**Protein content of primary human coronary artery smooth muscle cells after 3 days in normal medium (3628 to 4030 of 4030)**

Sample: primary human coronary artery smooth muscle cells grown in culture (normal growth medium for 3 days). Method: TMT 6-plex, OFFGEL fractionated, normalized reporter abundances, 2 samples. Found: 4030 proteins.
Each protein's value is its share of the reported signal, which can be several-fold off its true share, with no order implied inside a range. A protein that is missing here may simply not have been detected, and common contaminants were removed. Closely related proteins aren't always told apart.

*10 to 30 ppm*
* A0A087WZ62 Mannosyltransferase
* A8K0S6 Autophagy-related protein 13
* A8K3Y8 Protein MEMO1
* A8K4V6 cDNA FLJ76394, highly similar to Homo sapiens CGI-121 protein (CGI-121), mRNA
* A8K973 cDNA FLJ77998, highly similar to Homo sapiens synaptotagmin-like 4 (granuphilin-a), mRNA
* AAGAB Alpha- and gamma-adaptin-binding protein p34
* ACYP1 Acylphosphatase
* ADAMTS2 A disintegrin and metalloproteinase with thrombospondin motifs 2
* ALKBH5 RNA demethylase ALKBH5
* AMOTL2 Angiomotin-like protein 2
* ANAPC5 Anaphase-promoting complex subunit 5
* AP1GBP1 AP1 gamma subunit binding protein 1, isoform CRA_d
* APAF1 Apoptotic protease-activating factor 1
* AQR RNA helicase aquarius
* ARFIP2 Arfaptin-2
* ARHGAP31 ARHGAP31
* ARHGEF18 Rho guanine nucleotide exchange factor 18
* ARIH2 E3 ubiquitin-protein ligase ARIH2
* ATM Serine-protein kinase ATM
* ATPAF1 ATP synthase mitochondrial F1 complex assembly factor 1
* B2R623 mRNA-capping enzyme
* B2R7B1 cDNA, FLJ93361, highly similar to Homo sapiens membrane interacting protein of RGS16 (MIR16), mRNA
* B2R8D1 cDNA, FLJ93841, highly similar to Homo sapiens nitrilase 1 (NIT1), mRNA
* B2R8Y9 Tissue factor pathway inhibitor
* B2RBA0 cDNA, FLJ95388, highly similar to Homo sapiens step II splicing factor SLU7 (SLU7), mRNA
* B2RBH6 cDNA, FLJ95513, highly similar to Homo sapiens cyclin fold protein 1 (CFP1), mRNA
* B3KMS0 Condensin complex subunit 1
* B3KN09 cDNA FLJ13173 fis, clone NT2RP3003831, highly similar to Endonuclease G-like 1
* B3KNA8 cDNA FLJ14140 fis, clone MAMMA1002858, highly similar to Butyrate response factor 1
* B3KP18 cDNA FLJ30946 fis, clone FEBRA2007622, highly similar to RAD50-interacting protein 1
* B3KQY7 cDNA FLJ33305 fis, clone BNGH42003529, highly similar to E3 ubiquitin protein ligase TRAF7
* B3KSH8 cDNA FLJ36241 fis, clone THYMU2001622, highly similar to Inositol polyphosphate 1-phosphatase
* B3KSZ4 cDNA FLJ37346 fis, clone BRAMY2021310, highly similar to Transcriptional repressor p66 beta
* B4DJ06 cDNA FLJ56620
* B4DSS4 Constitutive coactivator of peroxisome proliferator-activated receptor gamma
* B7Z7L8 cDNA FLJ50425, highly similar to Bardet-Biedl syndrome 4 protein
* BCCIP BRCA2 and CDKN1A-interacting protein
* BMP1 Metalloendopeptidase
* BMP2K BMP-2-inducible protein kinase
* C13orf1 Chromosome 13 open reading frame 1, isoform CRA_a
* C1orf50 Uncharacterized protein C1orf50
* CAMSAP1 Calmodulin-regulated spectrin-associated protein 1
* CASP10 Caspase 10 apoptosis-related cysteine peptidase isoform 1
* CCDC127 Coiled-coil domain-containing protein 127
* CCDC51 Mitochondrial potassium channel
* CCNYL1 Cyclin-Y-like protein 1
* CD40 CD40 molecule TNF receptor superfamily member 5 isoform 1
* CDC37L1 Hsp90 co-chaperone Cdc37-like 1
* CHCHD1 Small ribosomal subunit protein mS37
* CHKB Choline/ethanolamine kinase
* COA7 Cytochrome c oxidase assembly factor 7
* COL2A1 Collagen alpha-1(II) chain
* COMMD2 COMM domain-containing protein 2
* COX7A2L Cytochrome c oxidase subunit 7A2-like, mitochondrial
* CPEB4 Cytoplasmic polyadenylation element binding protein 4, isoform CRA_b
* CPSF4 Cleavage and polyadenylation specificity factor subunit 4
* CROCC Rootletin
* CRSP8 Cofactor required for Sp1 transcriptional activation, subunit 8, 34kDa, isoform CRA_b
* CSGALNACT2 Chondroitin sulfate N-acetylgalactosaminyltransferase 2
* CTSK Cathepsin K
* DAB2IP Disabled homolog 2-interacting protein
* DCAF13 DDB1- and CUL4-associated factor 13
* DCAKD Dephospho-CoA kinase domain-containing protein
* DCXR L-xylulose reductase
* DDX10 Probable ATP-dependent RNA helicase DDX10
* DDX56 Probable ATP-dependent RNA helicase DDX56
* DHX16 DBP2 protein
* DIPK1A Divergent protein kinase domain 1A
* DKFZp686D10173 DNA-directed RNA polymerase subunit beta
* DLG5 Disks large homolog 5
* DNAJC21 DnaJ homolog subfamily C member 21
* DNAJC9 DnaJ homolog subfamily C member 9
* DTNBP1 Dystrobrevin binding protein 1 isoform 1
* DYRK1A Dual specificity tyrosine-phosphorylation-regulated kinase 1A
* E5KNL5 Mitochondrial endonuclease G
* ECD Protein ecdysoneless homolog
* EIF4E2 Eukaryotic translation initiation factor 4E type 2
* ELP4 Elongation protein 4 homolog (S. cerevisiae), isoform CRA_b
* EMILIN2 EMILIN-2
* ENPEP Aminopeptidase
* EPB41 Protein 4.1
* EXOSC9 Exosome component 9
* EXTL2 EXTL2 protein
* F10 Coagulation factor X
* FAT4 Protocadherin Fat 4
* FBXL18 F-box/LRR-repeat protein 18
* FOXK1 Forkhead box protein K1
* GALM Galactose mutarotase
* GALNT4 Polypeptide N-acetylgalactosaminyltransferase 4
* GDAP2 Ganglioside-induced differentiation-associated protein 2
* GGA2 ADP-ribosylation factor-binding protein GGA2
* GLT8D2 Glycosyltransferase 8 domain-containing protein 2
* GLUL Glutamine synthetase
* GNPTAB N-acetylglucosamine-1-phosphotransferase subunits alpha/beta
* GSPT2 Eukaryotic peptide chain release factor GTP-binding subunit ERF3B
* GTF2H3 General transcription factor IIH subunit 3
* GTPBP1 GTP-binding protein 1
* HAT1 Histone acetyltransferase type B catalytic subunit
* hCG_32740 HCG32740, isoform CRA_b
* HEL-S-20 Guanidinoacetate N-methyltransferase
* HLCS Biotin--protein ligase
* HPF1 Histone PARylation factor 1
* HPS5 BLOC-2 complex member HPS5
* IFT172 Intraflagellar transport protein 172 homolog
* INTS14 Integrator complex subunit 14
* IPO13 Importin-13
* ISCA1 Iron-sulfur cluster assembly 1 homolog, mitochondrial
* IWS1 Protein IWS1 homolog
* KATNAL1 Multifunctional fusion protein
* KATNB1 Katanin p80 WD40 repeat-containing subunit B1
* KCTD9 BTB/POZ domain-containing protein KCTD9
* KDM3B Lysine-specific demethylase 3B
* KIAA0971 KIAA0971, isoform CRA_b
* LAMA2 Laminin subunit alpha-2
* LIG4 DNA ligase
* LIN7A Protein lin-7 homolog A
* LRRC17 Leucine-rich repeat-containing protein 17
* LUC7L Putative RNA-binding protein Luc7-like 1
* LYRM4 LYR motif-containing protein 4
* LZTR1 Leucine-zipper-like transcriptional regulator 1
* MAEA E3 ubiquitin-protein transferase MAEA
* MAP7D3 MAP7 domain-containing protein 3
* MAPK13 Mitogen-activated protein kinase
* MAPK14 Mitogen-activated protein kinase
* MB2 Metastasis related protein
* MBD2 Methyl-CpG-binding domain protein 2
* MCM4 DNA helicase
* MCMBP Mini-chromosome maintenance complex-binding protein
* MFN1 Mitofusin-1
* MGC16169 Uncharacterized protein
* MGME1 Mitochondrial genome maintenance exonuclease 1
* MOB1B MOB kinase activator 1B
* MRPL13 Large ribosomal subunit protein uL13m
* MRPS10 Mitochondrial ribosomal protein S10, isoform CRA_a
* MTCL1 Microtubule cross-linking factor 1
* MVK Mevalonate kinase
* MYL4 Myosin light chain 4
* MZT2B Mitotic-spindle organizing protein 2B
* NADK2 NAD kinase 2, mitochondrial
* NCOA5 Nuclear receptor coactivator 5
* NDUFAF1 Complex I intermediate-associated protein 30, mitochondrial
* NEGR1 Neuronal growth regulator 1
* NR2F2 Nuclear receptor subfamily 2, group F, member 2, isoform CRA_a
* NRCAM Neuronal cell adhesion molecule
* NRP2 Neuropilin-2
* NT5C1B-RDH14 NT5C1B-RDH14 readthrough
* NUP85 Nuclear pore complex protein Nup85
* P4HA3 Prolyl 4-hydroxylase subunit alpha-3
* PANK2 Pantothenate kinase 2, mitochondrial
* PARD3 Partitioning defective 3 homolog
* PARP12 Protein mono-ADP-ribosyltransferase PARP12
* PARVB Beta-parvin
* PCM1 Pericentriolar material 1, isoform CRA_a
* PDK3 [Pyruvate dehydrogenase (acetyl-transferring)] kinase isozyme 3, mitochondrial
* PEX19 Peroxisomal biogenesis factor 19 isoform 1
* PGP Glycerol-3-phosphate phosphatase
* PHF21A PHD finger protein 21A
* PHYH Phytanoyl-CoA dioxygenase, peroxisomal
* PIGG GPI ethanolamine phosphate transferase 2, catalytic subunit
* PIGN GPI ethanolamine phosphate transferase 1
* PIK3CB Phosphatidylinositol 4,5-bisphosphate 3-kinase catalytic subunit beta isoform
* PIP5K1A Phosphatidylinositol 4-phosphate 5-kinase type-1 alpha
* POMK Protein O-mannose kinase
* PPAN-P2RY11 HCG2039996
* PPHLN1 Periphilin-1
* PPWD1 Peptidylprolyl isomerase domain and WD repeat-containing protein 1
* PQBP1 Polyglutamine binding protein 1 isoform 2
* PRUNE2 Protein prune homolog 2
* PSME3IP1 PSME3-interacting protein
* PTPRB Receptor-type tyrosine-protein phosphatase beta
* PTPRJ Receptor-type tyrosine-protein phosphatase eta
* PXK PX domain-containing protein kinase-like protein
* PYROXD1 Pyridine nucleotide-disulfide oxidoreductase domain-containing protein 1
* RAB3IL1 Guanine nucleotide exchange factor for Rab-3A
* RALBP1 RALBP1
* RBM12B RNA-binding protein 12B
* RBM15 RNA-binding protein 15
* RBM5 RNA binding motif protein 5, isoform CRA_a
* RBMS3 RNA-binding motif, single-stranded-interacting protein 3
* RFC2 Replication factor C 2 isoform 1
* RIOK2 Serine/threonine-protein kinase RIO2
* RMC1 Regulator of MON1-CCZ1 complex
* RNF113A E3 ubiquitin-protein ligase RNF113A
* RNF40 E3 ubiquitin-protein ligase BRE1B
* RRP1 Ribosomal RNA processing protein 1 homolog A
* RTF2 Replication termination factor 2
* RTN4IP1 NAD(P)H oxidoreductase RTN4IP1, mitochondrial
* SAMD4B Sterile alpha motif domain containing 4B, isoform CRA_c
* SEC11C Signal peptidase complex catalytic subunit SEC11C
* SELENOS Selenoprotein S
* SERINC3 Serine incorporator 3
* SF4 Splicing factor 4
* SGCB Sarcoglycan, beta (43kDa dystrophin-associated glycoprotein)
* SH3GLB2 Endophilin-B2
* SH3PXD2A SH3 and PX domain-containing protein 2A
* SIK3 Serine/threonine-protein kinase SIK3
* SLC12A7 Solute carrier family 12 member 7
* SLC16A7 Solute carrier family 16 (Monocarboxylic acid transporters), member 7, isoform CRA_a
* SMARCAD1 SWI/SNF-related matrix-associated actin-dependent regulator of chromatin subfamily A containing DEAD/H box 1
* SMN1 Survival motor neuron protein
* SMYD2 N-lysine methyltransferase SMYD2
* SNX29 Sorting nexin-29
* SNX33 Sorting nexin-33
* SYNJ1 Synaptojanin-1
* SYNM Synemin
* TAOK2 TAOK2 protein
* TASOR Protein TASOR
* TBC1D10A TBC1 domain family, member 10A
* TBC1D4 TBC1 domain family, member 4, isoform CRA_b
* TBCD Tubulin-specific chaperone D
* TCF25 Ribosome quality control complex subunit TCF25
* TCP11L1 T-complex protein 11-like protein 1
* TENC1 Tensin like C1 domain containing phosphatase (Tensin 2)
* THNSL1 Threonine synthase-like 1
* THOC5 THO complex subunit 5
* THSD4 Thrombospondin type-1 domain-containing protein 4
* TINAGL1 Tubulointerstitial nephritis antigen-like
* TLK2 Serine/threonine-protein kinase tousled-like 2
* TMEM63A Transmembrane protein 63A, isoform CRA_a
* TMEM63B Mechanosensitive cation channel TMEM63B
* TNRC6B Trinucleotide repeat-containing gene 6B protein
* TNXB Tenascin-X
* TOP2A DNA topoisomerase 2-alpha
* TP53BP2 Apoptosis-stimulating of p53 protein 2
* TPRG1L Tumor protein p63-regulated gene 1-like protein
* TRAPPC6B Trafficking protein particle complex subunit 6B
* TSC22D3 TSC22 domain family protein 3
* TSR1 Pre-rRNA-processing protein TSR1 homolog
* TTC4 Tetratricopeptide repeat protein 4
* TUBGCP3 Gamma-tubulin complex component 3
* TXNRD3 Thioredoxin reductase 3
* UBE2F NEDD8-conjugating enzyme UBE2F
* UBE2G1 Ubiquitin-conjugating enzyme E2 G1
* UBR2 E3 ubiquitin-protein ligase UBR2
* UBXN8 UBX domain-containing protein 8
* UPP1 Uridine phosphorylase 1
* UROD Uroporphyrinogen decarboxylase
* UROS Uroporphyrinogen III synthase isoform 1
* USP13 Ubiquitin carboxyl-terminal hydrolase 13
* USP33 Ubiquitin carboxyl-terminal hydrolase 33
* USP34 Ubiquitin carboxyl-terminal hydrolase 34
* USP40 Ubiquitin carboxyl-terminal hydrolase 40
* VAMP4 Vesicle-associated membrane protein 4
* VPS52 Vacuolar protein sorting 52 (Yeast)
* WASHC3 WASH complex subunit 3
* WDR35 WD repeat-containing protein 35
* WDR45B WD repeat domain phosphoinositide-interacting protein 3
* WDR7 WD repeat-containing protein 7
* WFS1 Wolfram syndrome 1 isoform 1
* WWP2 E3 ubiquitin-protein ligase
* XAB2 Pre-mRNA-splicing factor SYF1
* XPNPEP3 Xaa-Pro aminopeptidase 3
* XYLB Xylulose kinase
* YARS2 Tyrosine--tRNA ligase, mitochondrial
* ZFTRAF1 Zinc finger TRAF-type-containing protein 1
* ZFYVE16 Zinc finger FYVE domain-containing protein
* ZMYND8 Protein kinase C-binding protein 1

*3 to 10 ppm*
* A0A1U9X819 Small ribosomal subunit protein mS40
* A8K134 cDNA FLJ75245, highly similar to Homo sapiens carbamoyl-phosphate synthetase 1, mitochondrial (CPS1), mRNA
* A8K4A5 cDNA FLJ77482, highly similar to Human atrial natriuretic peptide clearance receptor (ANP C-receptor) mRNA
* A8K545 Rab proteins geranylgeranyltransferase component A
* A8K602 Mitogen-activated protein kinase kinase kinase kinase
* A8K8U2 Sorting nexin-19
* AFTPH Aftiphilin
* AKAP10 A-kinase anchor protein 10, mitochondrial
* ANKRD50 Ankyrin repeat domain-containing protein 50
* ARHGAP22 ARHGAP22
* ASAP3 Arf-GAP with SH3 domain, ANK repeat and PH domain-containing protein 3
* ATP8B2 Phospholipid-transporting ATPase ID
* ATPAF2 ATP synthase mitochondrial F1 complex assembly factor 2
* ATRN Attractin
* B2R7G4 cDNA, FLJ93435, highly similar to Homo sapiens general transcription factor IIH, polypeptide 1 (62kD subunit) (GTF2H1), mRNA
* B2R8N8 cDNA, FLJ93988, highly similar to Homo sapiens baculoviral IAP repeat-containing 2 (BIRC2), mRNA
* B2R9W9 Craniofacial development protein 1
* B2RD71 cDNA, FLJ96486, highly similar to Homo sapiens DEAH (Asp-Glu-Ala-His) box polypeptide 32 (DHX32), mRNA
* B3KRU1 cDNA FLJ34919 fis, clone NT2RP7002779, highly similar to Leucine-rich repeat-containing protein 8D
* B4DGE7 cDNA FLJ61235, weakly similar to WD repeat protein YBL104C
* B4DLM8 cDNA FLJ56105, highly similar to Nuclear valosin-containing protein-like
* B4GALT4 UDP-Gal:betaGlcNAc beta 1,4-galactosyltransferase, polypeptide 4
* B7Z3U1 cDNA FLJ53798, highly similar to Long-chain fatty acid transport protein 1
* BACC1 BPTF-associated chromatin complex component 1
* BIVM-ERCC5 BIVM-ERCC5 readthrough
* BOP1 Ribosome biogenesis protein BOP1
* BTD Biotinidase
* C1R Complement C1r subcomponent
* CACUL1 CDK2-associated and cullin domain-containing protein 1
* CAPRIN2 Caprin-2
* CCDC92 Coiled-coil domain-containing protein 92
* CDC40 Pre-mRNA-processing factor 17
* CDCP1 CUB domain containing protein 1, isoform CRA_a
* CHD1 Chromodomain-helicase-DNA-binding protein 1
* CTSF Cathepsin F
* CWF19L1 CWF19-like protein 1
* DENND5A DENN domain-containing protein 5A
* DHX57 Putative ATP-dependent RNA helicase DHX57
* DIMT1 Dimethyladenosine transferase
* DIPK2A Divergent protein kinase domain 2A
* DMD Dystrophin
* ELP3 Elongator complex protein 3
* EMD Emerin
* EPHB2 Ephrin type-B receptor 2
* ERCC3 General transcription and DNA repair factor IIH helicase subunit XPB
* FBXO3 F-box only protein 3
* FGFR1 Fibroblast growth factor receptor
* FGGY FGGY carbohydrate kinase domain-containing protein
* FPGT Fucose-1-phosphate guanylyltransferase
* GLCE D-glucuronyl C5-epimerase
* GLT8D1 Glycosyltransferase 8 domain containing 1, isoform CRA_a
* GORAB RAB6-interacting golgin
* GPHN Gephyrin
* GPKOW G-patch domain and KOW motifs-containing protein
* GSTM4 Glutathione S-transferase Mu 4
* GTF3C4 General transcription factor 3C polypeptide 4
* GUF1 Translation factor GUF1, mitochondrial
* HECTD4 Probable E3 ubiquitin-protein ligase HECTD4
* HERPUD1 Homocysteine-inducible endoplasmic reticulum stress-inducible ubiquitin-like domain member 1 isoform 1
* HIP1R Huntingtin-interacting protein 1-related protein
* HSPB11 Intraflagellar transport protein 25 homolog
* HUS1 Checkpoint protein
* IL1R1 Interleukin-1 receptor type 1
* IPLA2(GAMMA) Intracellular membrane-associated calcium-independent phospholipase A2 gamma, isoform CRA_a
* ISOC2 Isochorismatase domain-containing protein 2
* JUND Transcription factor JunD
* KEAP1 Kelch-like ECH-associated protein 1, isoform CRA_a
* KIF23 Kinesin-like protein KIF23
* LARP6 La-related protein 6
* LGP2 Likely ortholog of mouse D11lgp2, isoform CRA_b
* LHPP Phospholysine phosphohistidine inorganic pyrophosphate phosphatase
* LOC392745 Similar to Six transmembrane epithelial antigen of prostate
* LPIN3 Phosphatidate phosphatase LPIN3
* LTBR Tumor necrosis factor receptor superfamily member 3
* MCM6 DNA replication licensing factor MCM6
* MCM7 DNA replication licensing factor MCM7
* MED28 Mediator of RNA polymerase II transcription subunit 28
* MRPS18A 39S ribosomal protein S18a, mitochondrial
* MRPS26 Small ribosomal subunit protein mS26
* MTMR12 Myotubularin-related protein 12
* NIPBL Nipped-B protein
* NUMBL Numb-like protein
* NUP188 Nucleoporin NUP188
* PARG Poly (ADP-ribose) glycohydrolase
* PBRM1 Protein polybromo-1
* PCCB Propionyl-CoA carboxylase beta chain, mitochondrial
* PDCD2 Programmed cell death protein 2
* PEX3 Peroxisomal biogenesis factor 3
* PLXNA2 Plexin-A2
* PNMA2 Paraneoplastic antigen MA2
* PPP1R37 Protein phosphatase 1 regulatory subunit 37
* PPP3CB Serine/threonine-protein phosphatase 2B catalytic subunit beta isoform
* PRKAG2 Protein kinase, AMP-activated, gamma 2 non-catalytic subunit
* PTPRG Receptor-type tyrosine-protein phosphatase gamma
* PTPRM Receptor-type tyrosine-protein phosphatase mu
* PTPRS Receptor-type tyrosine-protein phosphatase S
* RALGAPB Ral GTPase-activating protein subunit beta
* RFC3 Replication factor C (Activator 1) 3, 38kDa, isoform CRA_a
* RIPOR1 Rho family-interacting cell polarization regulator 1
* RPRD2 Regulation of nuclear pre-mRNA domain-containing protein 2
* RUSF1 RUS family member 1
* SARM1 NAD(+) hydrolase SARM1
* SCAF8 Protein SCAF8
* SHC3 SHC-transforming protein 3
* SHMT1 Serine hydroxymethyltransferase, cytosolic
* SLC12A6 Solute carrier family 12 (Potassium/chloride transporters), member 6, isoform CRA_d
* SLC26A2 Sulfate transporter
* SMAP2 Stromal membrane-associated protein 2
* SMARCD3 SWI/SNF-related matrix-associated actin-dependent regulator of chromatin subfamily D member 3
* SRGAP1 SRGAP1
* SRR Serine racemase
* STARD13 START domain containing 13, isoform CRA_a
* TECPR2 Tectonin beta-propeller repeat-containing protein 2
* TERF2 Telomeric repeat-binding factor 2
* TMEM237 Transmembrane protein 237
* TRAPPC9 Trafficking protein particle complex subunit 9
* TRRAP Transformation/transcription domain-associated protein
* UMAD1 UBAP1-MVB12-associated (UMA)-domain containing protein 1
* UNC13B Protein unc-13 homolog B
* UNC84A Unc-84 homolog A (C. elegans)
* USP19 USP19 protein
* USP6NL USP6 N-terminal-like protein
* WDFY3 WD repeat and FYVE domain containing 3, isoform CRA_a
* WDR36 WD repeat-containing protein 36
* XIRP1 Xin actin-binding repeat-containing protein 1
* XPR1 Solute carrier family 53 member 1
* ZCCHC24 Zinc finger CCHC domain-containing protein 24
* ZDHHC17 Palmitoyltransferase ZDHHC17
* ZFYVE9 Zinc finger FYVE domain-containing protein 9
* ZMYM4 Zinc finger MYM-type protein 4
* ZYG11B Protein zyg-11 homolog B

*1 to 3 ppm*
* ARHGEF28 ARHGEF28
* B2RAI2 cDNA, FLJ94931, highly similar to Homo sapiens zinc finger protein 148 (pHZ-52) (ZNF148), mRNA
* CMTR2 Cap-specific mRNA (nucleoside-2'-O-)-methyltransferase 2
* DDX31 ATP-dependent DNA helicase DDX31
* DMXL2 DmX-like protein 2
* DSTYK Dual serine/threonine and tyrosine protein kinase
* GTF2E1 General transcription factor IIE subunit 1
* IFT70A Intraflagellar transport protein 70A
* MKLN1 Muskelin
* POLR2C DNA-directed RNA polymerase II subunit RPB3
* PRORP Mitochondrial ribonuclease P catalytic subunit
* SIDT2 SID1 transmembrane family member 2
* TMEM68 DGAT1/2-independent enzyme synthesizing storage lipids
* TRAF2 TNF receptor-associated factor
* USP16 Ubiquitin carboxyl-terminal hydrolase 16